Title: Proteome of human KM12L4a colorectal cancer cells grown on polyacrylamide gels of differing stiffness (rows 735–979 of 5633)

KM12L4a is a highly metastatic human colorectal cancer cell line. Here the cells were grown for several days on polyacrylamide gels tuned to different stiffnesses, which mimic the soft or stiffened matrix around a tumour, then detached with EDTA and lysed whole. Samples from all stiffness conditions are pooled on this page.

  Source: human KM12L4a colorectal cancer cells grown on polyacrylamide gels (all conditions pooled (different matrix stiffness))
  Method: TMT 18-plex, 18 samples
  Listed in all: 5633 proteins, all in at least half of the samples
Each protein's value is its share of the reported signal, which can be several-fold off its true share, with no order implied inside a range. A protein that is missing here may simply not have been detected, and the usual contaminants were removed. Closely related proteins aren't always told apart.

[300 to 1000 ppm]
  ABCF1, ATP-binding cassette sub-family F member 1 [Q8NE71]
  ACTR2, Actin-related protein 2 [P61160]
  AHCYL1, S-adenosylhomocysteine hydrolase-like protein 1 [O43865]
  AKAP1, A-kinase anchor protein 1, mitochondrial [Q92667]
  ALDH1B1, Aldehyde dehydrogenase X, mitochondrial [P30837]
  API5, Apoptosis inhibitor 5 [Q9BZZ5]
  APRT, Adenine phosphoribosyltransferase [P07741]
  ARF1/ARF3, ADP-ribosylation factor 1 [P84077]
  ARGLU1, Arginine and glutamate-rich protein 1 [Q9NWB6]
  ARPC1B, Actin-related protein 2/3 complex subunit 1B [O15143]
  ATP5F1C, ATP synthase F(1) complex subunit gamma, mitochondrial [P36542]
  ATP5PO, ATP synthase peripheral stalk subunit OSCP, mitochondrial [P48047]
  ATP6V1A, V-type proton ATPase catalytic subunit A [P38606]
  ATXN2, Ataxin-2 [Q99700]
  BAIAP2L1, BAR/IMD domain-containing adapter protein 2-like 1 [Q9UHR4]
  BPNT1, 3'(2'),5'-bisphosphate nucleotidase 1 [O95861]
  BRD4, Bromodomain-containing protein 4 [O60885]
  CARS1, Cysteine--tRNA ligase, cytoplasmic [P49589]
  CAT, Catalase [P04040]
  CBX3, Chromobox protein homolog 3 [Q13185]
  CCDC124, Coiled-coil domain-containing protein 124 [Q96CT7]
  CCDC47, PAT complex subunit CCDC47 [Q96A33]
  CDK12, Cyclin-dependent kinase 12 [Q9NYV4]
  CHORDC1, Cysteine and histidine-rich domain-containing protein 1 [Q9UHD1]
  CLIC1, Chloride intracellular channel protein 1 [O00299]
  CMBL, Carboxymethylenebutenolidase homolog [Q96DG6]
  CNDP2, Cytosolic non-specific dipeptidase [Q96KP4]
  CTBP2, C-terminal-binding protein 2 [P56545]
  CTNNBL1, Beta-catenin-like protein 1 [Q8WYA6]
  CYFIP1, Cytoplasmic FMR1-interacting protein 1 [Q7L576]
  DDX6, Probable ATP-dependent RNA helicase DDX6 [P26196]
  DEK, Protein DEK [P35659]
  DLST, Dihydrolipoyllysine-residue succinyltransferase component of 2-oxoglutarate dehydrogenase complex, mitochondrial [P36957]
  DNAH11, Dynein axonemal heavy chain 11 [Q96DT5]
  DNAJB11, DnaJ homolog subfamily B member 11 [Q9UBS4]
  DNAJC2, DnaJ homolog subfamily C member 2 [Q99543]
  DNMT1, DNA (cytosine-5)-methyltransferase 1 [P26358]
  DRG1, Developmentally-regulated GTP-binding protein 1 [Q9Y295]
  EHD1, EH domain-containing protein 1 [Q9H4M9]
  EIF2S1, Eukaryotic translation initiation factor 2 subunit 1 [P05198]
  EIF2S3/EIF2S3B, Eukaryotic translation initiation factor 2 subunit 3 [P41091]
  EIF3D, Eukaryotic translation initiation factor 3 subunit D [O15371]
  EIF3E, Eukaryotic translation initiation factor 3 subunit E [P60228]
  EIF5, Eukaryotic translation initiation factor 5 [P55010]
  ELAVL1, ELAV-like protein 1 [Q15717]
  ETF1, Eukaryotic peptide chain release factor subunit 1 [P62495]
  EXOSC10, Exosome complex component 10 [Q01780]
  FBL, rRNA 2'-O-methyltransferase fibrillarin [P22087]
  FDPS, Farnesyl pyrophosphate synthase [P14324]
  FEN1, Flap endonuclease 1 [P39748]
  GAK, Cyclin-G-associated kinase [O14976]
  GOLGA3, Golgin subfamily A member 3 [Q08378]
  GTPBP4, GTP-binding protein 4 [Q9BZE4]
  HBS1L, HBS1-like protein [Q9Y450]
  HCFC1, Host cell factor 1 [P51610]
  HIBCH, 3-hydroxyisobutyryl-CoA hydrolase, mitochondrial [Q6NVY1]
  HMGCS1, Hydroxymethylglutaryl-CoA synthase, cytoplasmic [Q01581]
  HMOX2, Heme oxygenase 2 [P30519]
  HNRNPF, Heterogeneous nuclear ribonucleoprotein F [P52597]
  IDE, Insulin-degrading enzyme [P14735]
  IGF2BP3, Insulin-like growth factor 2 mRNA-binding protein 3 [O00425]
  ILKAP, Integrin-linked kinase-associated serine/threonine phosphatase 2C [Q9H0C8]
  IPO9, Importin-9 [Q96P70]
  JUP, Junction plakoglobin [P14923]
  KPNA2, Importin subunit alpha-1 [P52292]
  L1RE1, LINE-1 retrotransposable element ORF1 protein [Q9UN81]
  LGALS3BP, Galectin-3-binding protein [Q08380]
  LIG1, DNA ligase 1 [P18858]
  LMAN2, Vesicular integral-membrane protein VIP36 [Q12907]
  LRRC47, Leucine-rich repeat-containing protein 47 [Q8N1G4]
  LUC7L2, Putative RNA-binding protein Luc7-like 2 [Q9Y383]
  LYZ, Lysozyme C [P61626]
  MAPK1, Mitogen-activated protein kinase 1 [P28482]
  MRPL37, Large ribosomal subunit protein mL37 [Q9BZE1]
  MTHFD1L, Monofunctional C1-tetrahydrofolate synthase, mitochondrial [Q6UB35]
  NDUFV1, NADH dehydrogenase [ubiquinone] flavoprotein 1, mitochondrial [P49821]
  NOP56, Nucleolar protein 56 [O00567]
  NRDC, Nardilysin [O43847]
  NUFIP2, FMR1-interacting protein NUFIP2 [Q7Z417]
  NUP50, Nuclear pore complex protein Nup50 [Q9UKX7]
  PAFAH1B1, Platelet-activating factor acetylhydrolase IB subunit beta [P43034]
  PAPSS2, Bifunctional 3'-phosphoadenosine 5'-phosphosulfate synthase 2 [O95340]
  PCNA, Proliferating cell nuclear antigen [P12004]
  POLDIP3, Polymerase delta-interacting protein 3 [Q9BY77]
  PRPS2, Ribose-phosphate pyrophosphokinase 2 [P11908]
  PSMB7, Proteasome subunit beta type-7 [Q99436]
  PSMD6, 26S proteasome non-ATPase regulatory subunit 6 [Q15008]
  PSME3, Proteasome activator complex subunit 3 [P61289]
  PTPN1, Tyrosine-protein phosphatase non-receptor type 1 [P18031]
  RAB35, Ras-related protein Rab-35 [Q15286]
  RAB6A/RAB6B, Ras-related protein Rab-6A [P20340]
  RBBP6, E3 ubiquitin-protein ligase RBBP6 [Q7Z6E9]
  RBM28, RNA-binding protein 28 [Q9NW13]
  RBM39, RNA-binding protein 39 [Q14498]
  RPA1, Replication protein A 70 kDa DNA-binding subunit [P27694]
  RPL29, Large ribosomal subunit protein eL29 [P47914]
  RPL32, Large ribosomal subunit protein eL32 [P62910]
  RPL35, Large ribosomal subunit protein uL29 [P42766]
  RPLP0, Large ribosomal subunit protein uL10 [P05388]
  RPS14, Small ribosomal subunit protein uS11 [P62263]
  RPS29, Small ribosomal subunit protein uS14 [P62273]
  RRP12, RRP12-like protein [Q5JTH9]
  RTF1, RNA polymerase-associated protein RTF1 homolog [Q92541]
  RTN4, Reticulon-4 [Q9NQC3]
  SCAF11, Protein SCAF11 [Q99590]
  SERPINB6, Serpin B6 [P35237]
  SFXN1, Sideroflexin-1 [Q9H9B4]
  SIN3A, Paired amphipathic helix protein Sin3a [Q96ST3]
  SLC25A12, Electrogenic aspartate/glutamate antiporter SLC25A12, mitochondrial [O75746]
  SNRPD2, Small nuclear ribonucleoprotein Sm D2 [P62316]
  SPATS2L, SPATS2-like protein [Q9NUQ6]
  SPINT1, Kunitz-type protease inhibitor 1 [O43278]
  SRP54, Signal recognition particle subunit SRP54 [P61011]
  SUCLA2, Succinate--CoA ligase [ADP-forming] subunit beta, mitochondrial [Q9P2R7]
  SUPT6H, Transcription elongation factor SPT6 [Q7KZ85]
  THOC2, THO complex subunit 2 [Q8NI27]
  TJP1, Tight junction protein 1 [Q07157]
  TMED2, Transmembrane emp24 domain-containing protein 2 [Q15363]
  TMED7, Transmembrane emp24 domain-containing protein 7 [Q9Y3B3]
  TMX1, Thioredoxin-related transmembrane protein 1 [Q9H3N1]
  TST, Thiosulfate sulfurtransferase [Q16762]
  U2AF1, Splicing factor U2AF 35 kDa subunit [Q01081]
  U2SURP, U2 snRNP-associated SURP motif-containing protein [O15042]
  UNC45A, Protein unc-45 homolog A [Q9H3U1]
  UQCRC1, Cytochrome b-c1 complex subunit 1, mitochondrial [P31930]
  VAPA, Vesicle-associated membrane protein-associated protein A [Q9P0L0]
  VIL1, Villin-1 [P09327]
  VIM, Vimentin [P08670]
  VPS4B, Vacuolar protein sorting-associated protein 4B [O75351]
  XPO5, Exportin-5 [Q9HAV4]
  XPO7, Exportin-7 [Q9UIA9]

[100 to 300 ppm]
  ABI1, Abl interactor 1 [Q8IZP0]
  ACACA, Acetyl-CoA carboxylase 1 [Q13085]
  ADNP, Activity-dependent neuroprotector homeobox protein [Q9H2P0]
  ADRM1, Proteasomal ubiquitin receptor ADRM1 [Q16186]
  ALDH6A1, Methylmalonate-semialdehyde/malonate-semialdehyde dehydrogenase [acylating], mitochondrial [Q02252]
  ALYREF, THO complex subunit 4 [Q86V81]
  ANKHD1, Ankyrin repeat and KH domain-containing protein 1 [Q8IWZ3]
  ARHGAP18, Rho GTPase-activating protein 18 [Q8N392]
  ARPC1A, Actin-related protein 2/3 complex subunit 1A [Q92747]
  ATP6V1B2, V-type proton ATPase subunit B, brain isoform [P21281]
  BLMH, Bleomycin hydrolase [Q13867]
  CAPZA1, F-actin-capping protein subunit alpha-1 [P52907]
  CCDC25, Coiled-coil domain-containing protein 25 [Q86WR0]
  CCDC6, Coiled-coil domain-containing protein 6 [Q16204]
  CHMP4B, Charged multivesicular body protein 4b [Q9H444]
  COPG2, Coatomer subunit gamma-2 [Q9UBF2]
  COPS2, COP9 signalosome complex subunit 2 [P61201]
  CSNK2A1/CSNK2A3, Casein kinase II subunit alpha [P68400]
  CUL3, Cullin-3 [Q13618]
  DCUN1D1, DCN1-like protein 1 [Q96GG9]
  DHRS4/DHRS4L1, Dehydrogenase/reductase SDR family member 4 [Q9BTZ2]
  DHX30, ATP-dependent RNA helicase DHX30 [Q7L2E3]
  DNAJC3, DnaJ homolog subfamily C member 3 [Q13217]
  DST, Dystonin [Q03001]
  DSTN, Destrin [P60981]
  DYNC1I2, Cytoplasmic dynein 1 intermediate chain 2 [Q13409]
  EBNA1BP2, Probable rRNA-processing protein EBP2 [Q99848]
  EIF3H, Eukaryotic translation initiation factor 3 subunit H [O15372]
  ETFA, Electron transfer flavoprotein subunit alpha, mitochondrial [P13804]
  FKBP5, Peptidyl-prolyl cis-trans isomerase FKBP5 [Q13451]
  FTSJ3, pre-rRNA 2'-O-ribose RNA methyltransferase FTSJ3 [Q8IY81]
  GBF1, Golgi-specific brefeldin A-resistance guanine nucleotide exchange factor 1 [Q92538]
  GCLC, Glutamate--cysteine ligase catalytic subunit [P48506]
  GGCT, Gamma-glutamylcyclotransferase [O75223]
  GOPC, Golgi-associated PDZ and coiled-coil motif-containing protein [Q9HD26]
  GRPEL1, GrpE protein homolog 1, mitochondrial [Q9HAV7]
  GTF3C1, General transcription factor 3C polypeptide 1 [Q12789]
  H2AC14/H2AC12/H2AC18/…, Histone H2A type 1-J [Q99878]
  HNRNPLL, Heterogeneous nuclear ribonucleoprotein L-like [Q8WVV9]
  HPRT1, Hypoxanthine-guanine phosphoribosyltransferase [P00492]
  HSDL2, Hydroxysteroid dehydrogenase-like protein 2 [Q6YN16]
  HSPA14, Heat shock 70 kDa protein 14 [Q0VDF9]
  HSPE1, 10 kDa heat shock protein, mitochondrial [P61604]
  IGF2BP2, Insulin-like growth factor 2 mRNA-binding protein 2 [Q9Y6M1]
  LMAN1, Protein ERGIC-53 [P49257]
  MAGOH, Protein mago nashi homolog [P61326]
  MAP2K2, Dual specificity mitogen-activated protein kinase kinase 2 [P36507]
  MAP3K4, Mitogen-activated protein kinase kinase kinase 4 [Q9Y6R4]
  MCU, Calcium uniporter protein, mitochondrial [Q8NE86]
  METAP2, Methionine aminopeptidase 2 [P50579]
  MIA2, Melanoma inhibitory activity protein 2 [Q96PC5]
  MLEC, Malectin [Q14165]
  MRPL11, Large ribosomal subunit protein uL11m [Q9Y3B7]
  MRPL45, Large ribosomal subunit protein mL45 [Q9BRJ2]
  MSH2, DNA mismatch repair protein Msh2 [P43246]
  MTAP, S-methyl-5'-thioadenosine phosphorylase [Q13126]
  MTOR, Serine/threonine-protein kinase mTOR [P42345]
  MVP, Major vault protein [Q14764]
  MYL12A/MYL12B/MYL9, Myosin regulatory light chain 12A [P19105]
  MYO1C, Unconventional myosin-Ic [O00159]
  NAP1L4, Nucleosome assembly protein 1-like 4 [Q99733]
  NDUFAF2, NADH dehydrogenase [ubiquinone] 1 alpha subcomplex assembly factor 2 [Q8N183]
  NMT1, Glycylpeptide N-tetradecanoyltransferase 1 [P30419]
  NUP153, Nuclear pore complex protein Nup153 [P49790]
  NUP205, Nuclear pore complex protein Nup205 [Q92621]
  PCBP2, Poly(rC)-binding protein 2 [Q15366]
  PCNP, PEST proteolytic signal-containing nuclear protein [Q8WW12]
  PCYT1A, Choline-phosphate cytidylyltransferase A [P49585]
  PDHA1, Pyruvate dehydrogenase E1 component subunit alpha, somatic form, mitochondrial [P08559]
  PES1, Pescadillo homolog [O00541]
  PITPNA, Phosphatidylinositol transfer protein alpha isoform [Q00169]
  PKP3, Plakophilin-3 [Q9Y446]
  PLCB3, 1-phosphatidylinositol 4,5-bisphosphate phosphodiesterase beta-3 [Q01970]
  PPIF, Peptidyl-prolyl cis-trans isomerase F, mitochondrial [P30405]
  PPP2CA, Serine/threonine-protein phosphatase 2A catalytic subunit alpha isoform [P67775]
  PPP4R3A, Serine/threonine-protein phosphatase 4 regulatory subunit 3A [Q6IN85]
  PQBP1, Polyglutamine-binding protein 1 [O60828]
  PSMA2, Proteasome subunit alpha type-2 [P25787]
  PSMB1, Proteasome subunit beta type-1 [P20618]
  PUM3, Pumilio homolog 3 [Q15397]
  PUS1, Pseudouridylate synthase 1 homolog [Q9Y606]
  PUS7, Pseudouridylate synthase 7 homolog [Q96PZ0]
  PYM1, Partner of Y14 and mago [Q9BRP8]
  RAD50, DNA repair protein RAD50 [Q92878]
  RAE1, mRNA export factor RAE1 [P78406]
  RANGAP1, Ran GTPase-activating protein 1 [P46060]
  RAP1B/RAP1BL, Ras-related protein Rap-1b [P61224]
  RBM10, RNA-binding protein 10 [P98175]
  RBM4, RNA-binding protein 4 [Q9BWF3]
  RECQL, ATP-dependent DNA helicase Q1 [P46063]
  RIF1, Telomere-associated protein RIF1 [Q5UIP0]
  RNH1, Ribonuclease inhibitor [P13489]
  RPL12, Large ribosomal subunit protein uL11 [P30050]
  RPL22L1, Ribosomal protein eL22-like [Q6P5R6]
  RPS17, Small ribosomal subunit protein eS17 [P08708]
  SAE1, SUMO-activating enzyme subunit 1 [Q9UBE0]
  SHMT1, Serine hydroxymethyltransferase, cytosolic [P34896]
  SLC27A2, Long-chain fatty acid transport protein 2 [O14975]
  SNW1, SNW domain-containing protein 1 [Q13573]
  SNX5, Sorting nexin-5 [Q9Y5X3]
  SOX9, Transcription factor SOX-9 [P48436]
  SPAG9, C-Jun-amino-terminal kinase-interacting protein 4 [O60271]
  SRSF2, Serine/arginine-rich splicing factor 2 [Q01130]
  SUCLG1, Succinate--CoA ligase [ADP/GDP-forming] subunit alpha, mitochondrial [P53597]
  SUPT16H, FACT complex subunit SPT16 [Q9Y5B9]
  SYNE2, Nesprin-2 [Q8WXH0]
  TACC2, Transforming acidic coiled-coil-containing protein 2 [O95359]
  TBCB, Tubulin-folding cofactor B [Q99426]
  TLN2, Talin-2 [Q9Y4G6]
  TRIP11, Thyroid receptor-interacting protein 11 [Q15643]
  TSNAX, Translin-associated protein X [Q99598]
  USP9X, Ubiquitin carboxyl-terminal hydrolase 9X [Q93008]
  VAT1, Synaptic vesicle membrane protein VAT-1 homolog [Q99536]
  ZC3HAV1, Zinc finger CCCH-type antiviral protein 1 [Q7Z2W4]